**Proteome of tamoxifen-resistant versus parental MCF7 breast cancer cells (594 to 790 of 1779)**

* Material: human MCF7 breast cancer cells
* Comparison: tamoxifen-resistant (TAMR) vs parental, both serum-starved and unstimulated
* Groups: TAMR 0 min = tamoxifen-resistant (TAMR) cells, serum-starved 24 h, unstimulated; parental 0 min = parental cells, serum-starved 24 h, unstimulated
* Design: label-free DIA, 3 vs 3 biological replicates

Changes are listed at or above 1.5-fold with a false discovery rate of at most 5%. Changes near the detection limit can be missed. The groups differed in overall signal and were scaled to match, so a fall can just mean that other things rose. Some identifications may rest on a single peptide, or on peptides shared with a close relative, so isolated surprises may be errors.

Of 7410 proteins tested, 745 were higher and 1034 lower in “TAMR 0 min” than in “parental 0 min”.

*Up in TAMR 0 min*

| gene | accession | name | factor | consistent replicates | q |
| --- | --- | --- | --- | --- | --- |
| SLC44A2 | Q8IWA5 | Choline transporter-like protein 2 | 2.1x | 3/3 | 0.0001 |
| AIFM1 | O95831 | Apoptosis-inducing factor 1, mitochondrial | 2.1x | 3/3 | 8e-05 |
| POFUT2 | Q9Y2G5 | GDP-fucose protein O-fucosyltransferase 2 | 2.1x | 3/3 | 0.004 |
| GOLGA2 | Q08379 | Golgin subfamily A member 2 | 2.1x | 3/3 | 7e-05 |
| MED26 | O95402 | Mediator of RNA polymerase II transcription subunit 26 | 2.1x | 3/3 | 0.03 |
| SRF | P11831 | Serum response factor | 2.1x | 2/2 | 0.008 |
| ACTG1 | P63261 | Actin, cytoplasmic 2 | 2.1x | 3/3 | 7e-05 |
| PLOD3 | O60568 | Multifunctional procollagen lysine hydroxylase and glycosyltransferase LH3 | 2.1x | 3/3 | 6e-05 |
| SH3KBP1 | Q96B97 | SH3 domain-containing kinase-binding protein 1 | 2.1x | 3/3 | 0.0009 |
| AIFM2 | Q9BRQ8 | Ferroptosis suppressor protein 1 | 2.1x | 3/3 | 0.0001 |
| BCAM | P50895 | Basal cell adhesion molecule | 2x | 3/3 | 0.003 |
| LTBR | P36941 | Tumor necrosis factor receptor superfamily member 3 | 2x | 3/3 | 0.002 |
| SDF2 | Q99470 | Stromal cell-derived factor 2 | 2x | 3/3 | 0.0003 |
| SLC25A16 | P16260 | Solute carrier family 25 member 16 | 2x | 3/3 | 0.04 |
| ANXA3 | P12429 | Annexin A3 | 2x | 3/3 | 0.0003 |
| HIGD1A | Q9Y241 | HIG1 domain family member 1A, mitochondrial | 2x | 3/3 | 0.0004 |
| PPFIBP2 | Q8ND30 | Liprin-beta-2 | 2x | 3/3 | 0.002 |
| TAPBP | O15533 | Tapasin | 2x | 3/3 | 0.0009 |
| SEC61B | P60468 | Protein transport protein Sec61 subunit beta | 2x | 3/3 | 0.001 |
| GSR | P00390 | Glutathione reductase, mitochondrial | 2x | 3/3 | 7e-05 |
| CLK4 | Q9HAZ1 | Dual specificity protein kinase CLK4 | 2x | 3/3 | 0.002 |
| KIF5C | O60282 | Kinesin heavy chain isoform 5C | 2x | 3/3 | 0.002 |
| PCYT1A | P49585 | Choline-phosphate cytidylyltransferase A | 2x | 3/3 | 7e-05 |
| ZNF282 | Q9UDV7 | Zinc finger protein 282 | 2x | 2/2 | 0.04 |
| ADAT2 | Q7Z6V5 | tRNA-specific adenosine deaminase 2 | 2x | 3/3 | 0.01 |
| PHKB | Q93100 | Phosphorylase b kinase regulatory subunit beta | 2x | 3/3 | 0.0009 |
| HSPA1A/HSPA1B | P0DMV8 | Heat shock 70 kDa protein 1A | 2x | 3/3 | 0.0006 |
| OTUD6B | Q8N6M0 | Deubiquitinase OTUD6B | 2x | 3/3 | 8e-05 |
| RPS6KA5 | O75582 | Ribosomal protein S6 kinase alpha-5 | 2x | 3/3 | 0.001 |
| PTGFRN | Q9P2B2 | Prostaglandin F2 receptor negative regulator | 2x | 3/3 | 0.0003 |
| DDAH2 | O95865 | Putative hydrolase DDAH2 | 2x | 3/3 | 0.0003 |
| SLC35A1 | P78382 | CMP-sialic acid transporter | 2x | 3/3 | 0.0006 |
| TAPT1 | Q6NXT6 | Transmembrane anterior posterior transformation protein 1 homolog | 2x | 3/3 | 0.004 |
| CD46 | P15529 | Membrane cofactor protein | 2x | 3/3 | 0.0003 |
| B3GLCT | Q6Y288 | Beta-1,3-glucosyltransferase | 2x | 3/3 | 0.002 |
| SLC25A25 | Q6KCM7 | Mitochondrial adenyl nucleotide antiporter SLC25A25 | 2x | 3/3 | 0.0004 |
| ARPC5L | Q9BPX5 | Actin-related protein 2/3 complex subunit 5-like protein | 2x | 3/3 | 0.0004 |
| PLEKHA3 | Q9HB20 | Pleckstrin homology domain-containing family A member 3 | 2x | 3/3 | 0.006 |
| HEBP2 | Q9Y5Z4 | Heme-binding protein 2 | 2x | 3/3 | 0.0003 |
| STK26 | Q9P289 | Serine/threonine-protein kinase 26 | 2x | 3/3 | 0.0002 |
| RBL2 | Q08999 | Retinoblastoma-like protein 2 | 2x | 3/3 | 0.003 |
| NCBP2AS2 | Q69YL0 | Protein NCBP2AS2 | 2x | 3/3 | 0.0008 |
| TBC1D1 | Q86TI0 | TBC1 domain family member 1 | 2x | 3/3 | 0.0006 |
| L3HYPDH | Q96EM0 | Trans-3-hydroxy-L-proline dehydratase | 2x | 3/3 | 0.008 |
| SFT2D3 | Q587I9 | Vesicle transport protein SFT2C | 2x | 3/3 | 0.0001 |
| PRKCD | Q05655 | Protein kinase C delta type | 2x | 3/3 | 0.0003 |
| HPRT1 | P00492 | Hypoxanthine-guanine phosphoribosyltransferase | 2x | 3/3 | 0.0001 |
| CAMK2D | Q13557 | Calcium/calmodulin-dependent protein kinase type II subunit delta | 2x | 3/3 | 0.001 |
| CYB5R1 | Q9UHQ9 | NADH-cytochrome b5 reductase 1 | 2x | 3/3 | 0.0002 |
| CTSC | P53634 | Dipeptidyl peptidase 1 | 2x | 3/3 | 0.0004 |
| PRCP | P42785 | Lysosomal Pro-X carboxypeptidase | 2x | 3/3 | 0.0006 |
| STXBP1 | P61764 | Syntaxin-binding protein 1 | 2x | 3/3 | 0.0004 |
| BAK1 | Q16611 | Bcl-2 homologous antagonist/killer | 2x | 3/3 | 0.005 |
| RNF139 | Q8WU17 | E3 ubiquitin-protein ligase RNF139 | 1.9x | 3/3 | 0.02 |
| SH2D3A | Q9BRG2 | SH2 domain-containing protein 3A | 1.9x | 3/3 | 0.007 |
| PTDSS2 | Q9BVG9 | Phosphatidylserine synthase 2 | 1.9x | 3/3 | 0.0004 |
| ARHGAP39 | Q9C0H5 | Rho GTPase-activating protein 39 | 1.9x | 3/3 | 0.002 |
| KIFC1 | Q9BW19 | Kinesin-like protein KIFC1 | 1.9x | 3/3 | 0.0007 |
| CISD1 | Q9NZ45 | CDGSH iron-sulfur domain-containing protein 1 | 1.9x | 3/3 | 9e-05 |
| MRI1 | Q9BV20 | Methylthioribose-1-phosphate isomerase | 1.9x | 3/3 | 0.001 |
| C2CD2L | O14523 | Phospholipid transfer protein C2CD2L | 1.9x | 3/3 | 0.0003 |
| ATP1A1 | P05023 | Sodium/potassium-transporting ATPase subunit alpha-1 | 1.9x | 3/3 | 0.0001 |
| HOOK3 | Q86VS8 | Protein Hook homolog 3 | 1.9x | 3/3 | 0.0005 |
| PPP3CA | Q08209 | Protein phosphatase 3 catalytic subunit alpha | 1.9x | 3/3 | 0.0001 |
| DNAJC19 | Q96DA6 | Mitochondrial import inner membrane translocase subunit TIM14 | 1.9x | 3/3 | 0.0005 |
| NOP10 | Q9NPE3 | H/ACA ribonucleoprotein complex subunit 3 | 1.9x | 3/3 | 0.001 |
| IDH2 | P48735 | Isocitrate dehydrogenase [NADP], mitochondrial | 1.9x | 3/3 | 9e-05 |
| FSD1 | Q9BTV5 | Fibronectin type III and SPRY domain-containing protein 1 | 1.9x | 3/3 | 0.005 |
| ENDOG | Q14249 | Endonuclease G, mitochondrial | 1.9x | 3/3 | 0.0005 |
| ATP5ME | P56385 | ATP synthase F(0) complex subunit e, mitochondrial | 1.9x | 3/3 | 0.0003 |
| SNRPB | P14678 | Small nuclear ribonucleoprotein-associated proteins B and B' | 1.9x | 3/3 | 0.0002 |
| STAG2 | Q8N3U4 | Cohesin subunit SA-2 | 1.9x | 3/3 | 0.001 |
| RMDN3 | Q96TC7 | Regulator of microtubule dynamics protein 3 | 1.9x | 3/3 | 0.0003 |
| PHF1 | O43189 | PHD finger protein 1 | 1.9x | 3/3 | 0.0006 |
| UQCRH | P07919 | Cytochrome b-c1 complex subunit 6, mitochondrial | 1.9x | 3/3 | 0.01 |
| YIPF2 | Q9BWQ6 | Protein YIPF2 | 1.9x | 3/3 | 0.04 |
| RAB39B | Q96DA2 | Ras-related protein Rab-39B | 1.9x | 3/3 | 0.002 |
| UBAC2 | Q8NBM4 | Ubiquitin-associated domain-containing protein 2 | 1.9x | 3/3 | 0.0007 |
| ASMTL | O95671 | Probable bifunctional dTTP/UTP pyrophosphatase/methyltransferase protein | 1.9x | 3/3 | 0.006 |
| PPP1R18 | Q6NYC8 | Phostensin | 1.9x | 3/3 | 0.01 |
| SGPP1 | Q9BX95 | Sphingosine-1-phosphate phosphatase 1 | 1.9x | 3/3 | 0.003 |
| HCCS | P53701 | Holocytochrome c-type synthase | 1.9x | 3/3 | 0.0001 |
| LRATD2 | Q96KN1 | Protein LRATD2 | 1.9x | 3/3 | 0.0004 |
| ETFB | P38117 | Electron transfer flavoprotein subunit beta | 1.9x | 3/3 | 0.0002 |
| SLC6A9 | P48067 | Sodium- and chloride-dependent glycine transporter 1 | 1.9x | 3/3 | 0.005 |
| PGRMC1 | O00264 | Membrane-associated progesterone receptor component 1 | 1.9x | 3/3 | 0.0003 |
| THEM6 | Q8WUY1 | Protein THEM6 | 1.9x | 3/3 | 0.0002 |
| FAM241B | Q96D05 | Protein FAM241B | 1.9x | 3/3 | 0.001 |
| GCAT | O75600 | 2-amino-3-ketobutyrate coenzyme A ligase, mitochondrial | 1.9x | 3/3 | 0.0005 |
| RPL26 | P61254 | Large ribosomal subunit protein uL24 | 1.9x | 3/3 | 0.04 |
| EPPK1 | P58107 | Epiplakin | 1.9x | 3/3 | 0.0004 |
| ATP5F1D | P30049 | ATP synthase F(1) complex subunit delta, mitochondrial | 1.9x | 3/3 | 0.02 |
| PRRT3 | Q5FWE3 | Proline-rich transmembrane protein 3 | 1.9x | 3/3 | 0.009 |
| SLC25A44 | Q96H78 | Solute carrier family 25 member 44 | 1.9x | 3/3 | 0.008 |
| STK39 | Q9UEW8 | STE20/SPS1-related proline-alanine-rich protein kinase | 1.9x | 3/3 | 0.0002 |
| STEAP3 | Q658P3 | Metalloreductase STEAP3 | 1.9x | 3/3 | 0.0002 |
| MB21D2 | Q8IYB1 | Nucleotidyltransferase MB21D2 | 1.9x | 3/3 | 0.01 |
| MCL1 | Q07820 | Induced myeloid leukemia cell differentiation protein Mcl-1 | 1.9x | 3/3 | 0.0003 |

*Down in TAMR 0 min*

| gene name | protein id | name | factor | consistent replicates | q |
| --- | --- | --- | --- | --- | --- |
| ZBTB17 | Q13105 | Zinc finger and BTB domain-containing protein 17 | 2.5x | 2/2 | 0.03 |
| ARMCX1 | Q9P291 | Armadillo repeat-containing X-linked protein 1 | 2.5x | 2/2 | 0.0006 |
| ING4 | Q9UNL4 | Inhibitor of growth protein 4 | 2.5x | 3/3 | 0.02 |
| GEN1 | Q17RS7 | Flap endonuclease GEN homolog 1 | 2.5x | 3/3 | 0.001 |
| GALE | Q14376 | UDP-glucose 4-epimerase | 2.5x | 3/3 | 6e-05 |
| DCLRE1B | Q9H816 | 5' exonuclease Apollo | 2.4x | 3/3 | 0.003 |
| PALS2 | Q9NZW5 | Protein PALS2 | 2.4x | 3/3 | 6e-05 |
| B4GAT1 | O43505 | Beta-1,4-glucuronyltransferase 1 | 2.4x | 3/3 | 5e-05 |
| IFT140 | Q96RY7 | Intraflagellar transport protein 140 homolog | 2.4x | 3/3 | 0.0003 |
| SPTBN1 | Q01082 | Spectrin beta chain, non-erythrocytic 1 | 2.4x | 3/3 | 8e-05 |
| NDFIP2 | Q9NV92 | NEDD4 family-interacting protein 2 | 2.4x | 3/3 | 0.0009 |
| FANCA | O15360 | Fanconi anemia group A protein | 2.4x | 2/2 | 0.002 |
| SHKBP1 | Q8TBC3 | SH3KBP1-binding protein 1 | 2.4x | 3/3 | 0.02 |
| VPS25 | Q9BRG1 | Vacuolar protein-sorting-associated protein 25 | 2.4x | 3/3 | 0.0004 |
| GATA3 | P23771 | Trans-acting T-cell-specific transcription factor GATA-3 | 2.4x | 3/3 | 0.0007 |
| GNG12 | Q9UBI6 | Guanine nucleotide-binding protein G(I)/G(S)/G(O) subunit gamma-12 | 2.4x | 3/3 | 0.0003 |
| STARD4 | Q96DR4 | StAR-related lipid transfer protein 4 | 2.4x | 3/3 | 0.0004 |
| ANGEL1 | Q9UNK9 | Protein angel homolog 1 | 2.4x | 3/3 | 0.008 |
| SULT1A3/SULT1A4 | P0DMM9 | Sulfotransferase 1A3 | 2.4x | 3/3 | 0.001 |
| SLC2A10 | O95528 | Solute carrier family 2, facilitated glucose transporter member 10 | 2.4x | 3/3 | 0.001 |
| RTEL1 | Q9NZ71 | Regulator of telomere elongation helicase 1 | 2.4x | 3/3 | 0.001 |
| CEP55 | Q53EZ4 | Centrosomal protein of 55 kDa | 2.4x | 3/3 | 0.0008 |
| KDM4B | O94953 | Lysine-specific demethylase 4B | 2.4x | 3/3 | 0.0009 |
| CST3 | P01034 | Cystatin-C | 2.4x | 3/3 | 0.003 |
| HSBP1 | O75506 | Heat shock factor-binding protein 1 | 2.4x | 3/3 | 0.01 |
| PDLIM5 | Q96HC4 | PDZ and LIM domain protein 5 | 2.4x | 3/3 | 0.001 |
| ENTPD2 | Q9Y5L3 | Ectonucleoside triphosphate diphosphohydrolase 2 | 2.4x | 2/2 | 0.0006 |
| IFT22 | Q9H7X7 | Intraflagellar transport protein 22 homolog | 2.4x | 3/3 | 0.0005 |
| SPINT2 | O43291 | Kunitz-type protease inhibitor 2 | 2.4x | 3/3 | 0.0008 |
| LYPD3 | O95274 | Ly6/PLAUR domain-containing protein 3 | 2.4x | 3/3 | 0.0004 |
| FTSJ1 | Q9UET6 | tRNA (cytidine(32)/guanosine(34)-2'-O)-methyltransferase | 2.4x | 3/3 | 0.0007 |
| ACBD6 | Q9BR61 | Acyl-CoA-binding domain-containing protein 6 | 2.4x | 3/3 | 0.0001 |
| SINHCAF | Q9NP50 | SIN3-HDAC complex-associated factor | 2.4x | 3/3 | 0.01 |
| SPC24 | Q8NBT2 | Kinetochore protein Spc24 | 2.4x | 3/3 | 0.0008 |
| PTPN18 | Q99952 | Tyrosine-protein phosphatase non-receptor type 18 | 2.4x | 3/3 | 0.005 |
| FIGNL1 | Q6PIW4 | Fidgetin-like protein 1 | 2.4x | 3/3 | 0.003 |
| FAM168A | Q92567 | Protein FAM168A | 2.4x | 3/3 | 0.007 |
| ALKBH2 | Q6NS38 | DNA oxidative demethylase ALKBH2 | 2.3x | 3/3 | 0.005 |
| TXNL4B | Q9NX01 | Thioredoxin-like protein 4B | 2.3x | 3/3 | 0.006 |
| EVL | Q9UI08 | Ena/VASP-like protein | 2.3x | 3/3 | 0.008 |
| RPAP2 | Q8IXW5 | Putative RNA polymerase II subunit B1 CTD phosphatase RPAP2 | 2.3x | 3/3 | 0.01 |
| MRNIP | Q6NTE8 | MRN complex-interacting protein | 2.3x | 3/3 | 0.001 |
| GALC | P54803 | Galactocerebrosidase | 2.3x | 3/3 | 0.001 |
| B4GALNT1 | Q00973 | Beta-1,4 N-acetylgalactosaminyltransferase 1 | 2.3x | 2/2 | 0.02 |
| NPRL3 | Q12980 | GATOR1 complex protein NPRL3 | 2.3x | 2/2 | 0.001 |
| FEM1B | Q9UK73 | Protein fem-1 homolog B | 2.3x | 3/3 | 0.009 |
| HECTD1 | Q9ULT8 | E3 ubiquitin-protein ligase HECTD1 | 2.3x | 3/3 | 0.002 |
| RFX7 | Q2KHR2 | DNA-binding protein RFX7 | 2.3x | 3/3 | 0.009 |
| SAMD11 | Q96NU1 | Sterile alpha motif domain-containing protein 11 | 2.3x | 2/2 | 0.009 |
| IDUA | P35475 | Alpha-L-iduronidase | 2.3x | 3/3 | 0.004 |
| STAT1 | P42224 | Signal transducer and activator of transcription 1-alpha/beta | 2.3x | 3/3 | 0.0001 |
| IGF1R | P08069 | Insulin-like growth factor 1 receptor | 2.3x | 2/2 | 0.005 |
| TOB1 | P50616 | Protein Tob1 | 2.3x | 3/3 | 0.003 |
| BRIP1 | Q9BX63 | Fanconi anemia group J protein | 2.3x | 3/3 | 0.0003 |
| PTOV1 | Q86YD1 | Prostate tumor-overexpressed gene 1 protein | 2.3x | 2/2 | 0.02 |
| ASDURF | L0R819 | ASNSD1 upstream open reading frame protein | 2.3x | 2/2 | 0.001 |
| MAN2C1 | Q9NTJ4 | Alpha-mannosidase 2C1 | 2.3x | 2/2 | 0.003 |
| ABHD17B | Q5VST6 | Alpha/beta hydrolase domain-containing protein 17B | 2.3x | 3/3 | 0.007 |
| TSTD1 | Q8NFU3 | Thiosulfate:glutathione sulfurtransferase | 2.3x | 3/3 | 0.0004 |
| METTL5 | Q9NRN9 | rRNA N(6)-adenosine-methyltransferase METTL5 | 2.3x | 2/2 | 0.001 |
| GBA1 | P04062 | Lysosomal acid glucosylceramidase | 2.3x | 3/3 | 0.0003 |
| PI4KA | P42356 | Phosphatidylinositol 4-kinase alpha | 2.3x | 3/3 | 0.0001 |
| TRAPPC6A | O75865 | Trafficking protein particle complex subunit 6A | 2.3x | 3/3 | 0.0001 |
| SH3PXD2B | A1X283 | SH3 and PX domain-containing protein 2B | 2.3x | 3/3 | 0.0006 |
| HSD3B7 | Q9H2F3 | 3 beta-hydroxysteroid dehydrogenase type 7 | 2.3x | 2/2 | 0.007 |
| CAMK2B | Q13554 | Calcium/calmodulin-dependent protein kinase type II subunit beta | 2.3x | 2/2 | 0.01 |
| SLC39A1 | Q9NY26 | Zinc transporter ZIP1 | 2.3x | 3/3 | 0.02 |
| ADIPOR1 | Q96A54 | Adiponectin receptor protein 1 | 2.3x | 2/2 | 0.04 |
| GNAI1 | P63096 | Guanine nucleotide-binding protein G(i) subunit alpha-1 | 2.2x | 3/3 | 0.0006 |
| HAGHL | Q6PII5 | Hydroxyacylglutathione hydrolase-like protein | 2.2x | 3/3 | 0.002 |
| STON2 | Q8WXE9 | Stonin-2 | 2.2x | 2/2 | 0.02 |
| ZBTB41 | Q5SVQ8 | Zinc finger and BTB domain-containing protein 41 | 2.2x | 2/2 | 0.004 |
| GPBP1L1 | Q9HC44 | Vasculin-like protein 1 | 2.2x | 2/2 | 0.009 |
| LAMB2 | P55268 | Laminin subunit beta-2 | 2.2x | 3/3 | 0.002 |
| PTCD2 | Q8WV60 | Pentatricopeptide repeat-containing protein 2, mitochondrial | 2.2x | 2/2 | 0.002 |
| ADD1 | P35611 | Alpha-adducin | 2.2x | 3/3 | 0.0002 |
| AHCYL1 | O43865 | S-adenosylhomocysteine hydrolase-like protein 1 | 2.2x | 3/3 | 0.0003 |
| RC3H2 | Q9HBD1 | Roquin-2 | 2.2x | 2/2 | 0.02 |
| ETNK1 | Q9HBU6 | Ethanolamine kinase 1 | 2.2x | 3/3 | 0.0003 |
| FRMD4A | Q9P2Q2 | FERM domain-containing protein 4A | 2.2x | 2/2 | 0.004 |
| DLG5 | Q8TDM6 | Disks large homolog 5 | 2.2x | 3/3 | 0.001 |
| IRX5 | P78411 | Iroquois-class homeodomain protein IRX-5 | 2.2x | 3/3 | 0.004 |
| FHOD1 | Q9Y613 | FH1/FH2 domain-containing protein 1 | 2.2x | 3/3 | 0.0003 |
| EPHB4 | P54760 | Ephrin type-B receptor 4 | 2.2x | 3/3 | 8e-05 |
| APOE | P02649 | Apolipoprotein E | 2.2x | 3/3 | 0.003 |
| GPX4 | P36969 | Phospholipid hydroperoxide glutathione peroxidase GPX4 | 2.2x | 3/3 | 0.006 |
| GTF2A1 | P52655 | Transcription initiation factor IIA subunit 1 | 2.2x | 3/3 | 0.003 |
| NHERF1 | O14745 | Na(+)/H(+) exchange regulatory cofactor NHE-RF1 | 2.2x | 3/3 | 0.0002 |
| WDR6 | Q9NNW5 | tRNA (34-2'-O)-methyltransferase regulator WDR6 | 2.2x | 3/3 | 0.0004 |
| MZT2A | Q6P582 | Mitotic-spindle organizing protein 2A | 2.2x | 3/3 | 0.001 |
| MAP3K21 | Q5TCX8 | Mitogen-activated protein kinase kinase kinase 21 | 2.2x | 2/2 | 0.01 |
| SIK3 | Q9Y2K2 | Serine/threonine-protein kinase SIK3 | 2.2x | 2/2 | 0.006 |
| UHRF1 | Q96T88 | E3 ubiquitin-protein ligase UHRF1 | 2.2x | 3/3 | 6e-05 |
| FA2H | Q7L5A8 | Fatty acid 2-hydroxylase | 2.2x | 3/3 | 0.004 |
| TIMM17A | Q99595 | Mitochondrial import inner membrane translocase subunit Tim17-A | 2.2x | 2/2 | 0.003 |
| PDK2 | Q15119 | [Pyruvate dehydrogenase (acetyl-transferring)] kinase isozyme 2, mitochondrial | 2.2x | 3/3 | 0.002 |
| KRT19 | P08727 | Keratin, type I cytoskeletal 19 | 2.2x | 3/3 | 0.001 |
| FNTB | P49356 | Protein farnesyltransferase subunit beta | 2.2x | 3/3 | 0.001 |
| UBE2L6 | O14933 | Ubiquitin/ISG15-conjugating enzyme E2 L6 | 2.2x | 3/3 | 0.004 |